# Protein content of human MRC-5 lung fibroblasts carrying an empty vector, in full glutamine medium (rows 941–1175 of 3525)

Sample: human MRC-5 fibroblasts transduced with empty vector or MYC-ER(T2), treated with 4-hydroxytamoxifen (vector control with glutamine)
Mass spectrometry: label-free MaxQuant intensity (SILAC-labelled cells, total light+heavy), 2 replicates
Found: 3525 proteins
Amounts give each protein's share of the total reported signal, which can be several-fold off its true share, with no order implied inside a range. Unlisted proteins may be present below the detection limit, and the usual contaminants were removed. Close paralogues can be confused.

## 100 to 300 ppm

ARL1
CNN1
DHX29
DKC1
DNAJC13
DYNLL1
IAH1
LRPAP1
NOC3L
NOP16
NUP205
PALLD
PBK
PFKM
PHPT1
RNPS1
SRP9
SRRT
TBCA
UBE2C
UBE2V1

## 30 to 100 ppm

ACSL3
ADSL
AIFM1
AK1
AKR1A1
ANKRD13A
ANP32E
AP1M1
APMAP
ARF6
ARFGAP1
ARHGAP18
ARPC5L
ATAD3A
ATP2B4
ATP5ME
ATP5MG
ATP5PF
ATP6V1C1
ATP6V1G1
BAG3
BASP1
BAZ1B
BCAP31
BCCIP
BLMH
BSG
BTF3L4
CAMSAP2
CAPN1
CASP3
CAV1
CCAR1
CCNB1
CDK16
CHCHD3
CHMP1A
CHMP2A
CHMP4B
CHMP5
CLASP1
COMT
COPS5
COPZ1
CRIP2
CS
CSTF3
CUL1
CUL4A
DCTN4
DDAH1
DDOST
DDX39A
DES
DHFR
DNAJB1
DNAJC8
DNMT1
DPP3
DTYMK
DYNC1I2
DYNLRB1
ECE1
EFHD2
EIF2A
ELOB
ERLIN2
ERO1A
ETFA
EXOSC10
FAM50A
FHL2
FKBP8
FUBP3
GLTP
GNL2
GOLGA3
GPD2
GPX8
GSS
GTF2F1
H1-1
HEXA
HMOX1
HMOX2
HOOK3
IDE
IKBIP
ITPA
KIF11
KPNA1
LAMA4
LAMTOR5
LPP
MAP2K1
MAPK1
MCM2
MCM4
ME1
MESD
MTA2
NAA50
NAT10
NDUFA8
NOMO1/NOMO3/NOMO2
NRP1
NUCB2
NUP107
NUP214
NUP98
OGA
OSBPL8
OTUB1
OXSR1
PAPSS1
PCBP1
PDCD10
PDCD6
PEPD
PIN1
PKN2
POLR1B
PPFIBP1
PPP1CB
PPP1R7
PPP2R2A
PPP2R5D
PPP5C
PREP
PRKCA
PRKD1
PRMT5
PRP4K
PRPF31
PRPS1/PRPS1L1
PSMA3
PSMD4/PIPSL
PTPA
PTPN11
PYGL
QKI
RAB21
RAB3A
RAB3GAP2
RAB5A
RAB8A
RACGAP1
RALB
RBM25
RBM39
RBMS2
REXO2
RNF213
RNPEP
SAE1
SAFB
SARNP
SART1
SBDS
SCARB2
SCYL1
SEC13
SEC63
SERPINB8
SF3A2
SH3BP4
SH3GLB1
SLC25A24
SMAP
SNRPA
SNW1
SOAT1
SPCS3
SRP19
SRPRB
SRSF6
SRSF9
STAM
STAM2
SUMF2
SUMO3
TBCB
TECR
TJP1
TJP2
TMEM263
TOM1
TOMM34
TRIOBP
TUBA1C
TUFM
TXNDC12
UBA2
UBAP2L
UBE2M
UBQLN1
UBR4
UCHL3
UGGT1
UHRF1
UNC45A
UQCRB
USP7
USP9X/USP9Y
VPS26A
VPS4B
VRK1
WASHC2A/WASHC2C
WDR12
XPOT
ZC3H7B
ZNF207
ZPR1
ZW10